**Protein AI314180 (AI314180) in Rattus norvegicus**

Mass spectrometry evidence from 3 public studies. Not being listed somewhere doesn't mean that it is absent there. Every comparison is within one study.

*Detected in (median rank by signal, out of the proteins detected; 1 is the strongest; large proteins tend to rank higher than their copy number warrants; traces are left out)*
R28 cells; #1700 of 4200 (1 study)
oligodendrocyte precursor cells; #1800 of 3400 (1 study)

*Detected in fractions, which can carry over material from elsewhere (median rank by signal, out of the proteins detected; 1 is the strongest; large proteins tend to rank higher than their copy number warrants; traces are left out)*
L6 myoblasts, membranes; #430 of 6200 (1 study)

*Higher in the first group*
7-day myotubes vs undifferentiated myoblasts — membrane-enriched fraction of rat L6 myoblast cell line differentiated into myotubes — 1.4× (n=3)